Title: Saccharomyces cerevisiae PIB1 – E3 ubiquitin-protein ligase PIB1 [Q06651]

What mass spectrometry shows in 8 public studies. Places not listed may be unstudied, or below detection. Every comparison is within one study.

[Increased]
- tunicamycin (4 h) vs untreated [wild-type Saccharomyces cerevisiae cells grown in SCD medium]: quantified only in WT tunicamycin 4 h (n=4)
- nitrogen limitation (C/N 30) vs carbon limitation [Saccharomyces cerevisiae chemostat cultures at dilution rate 0.2 per hour]: 1.4x (n=2)
- nitrogen limitation (C/N 50) vs carbon limitation [Saccharomyces cerevisiae chemostat cultures at dilution rate 0.2 per hour]: 1.8x (n=2)
- nitrogen limitation (C/N 115) vs carbon limitation [Saccharomyces cerevisiae chemostat cultures at dilution rate 0.2 per hour]: 2.1x (n=2)
- ups1Δ vs wild type [Saccharomyces cerevisiae cells grown in synthetic complete glucose medium]: 2x (n=4)
- Zeocin vs untreated, in wild-type cells [chromatin fraction of alpha-factor G1-arrested Saccharomyces cerevisiae cells]: 1.4x (n=3)
- PSD1 overexpression import stress vs no stress [whole-cell lysates of W303 yeast expressing V5-Pdr3]: 1.6x (n=3)
- prior heat shock vs no heat shock, 1 h glucose starvation [haploid Saccharomyces cerevisiae cells grown in SCD medium]: 1.9x (n=4)

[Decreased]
- 2 h recovery vs YPE growth, wild type [Saccharomyces cerevisiae cells]: 2.5x (n=3)
- atg13 deletion vs wild type, both under nitrogen starvation [Saccharomyces cerevisiae W303-derived yeast cells]: 1.6x (n=3)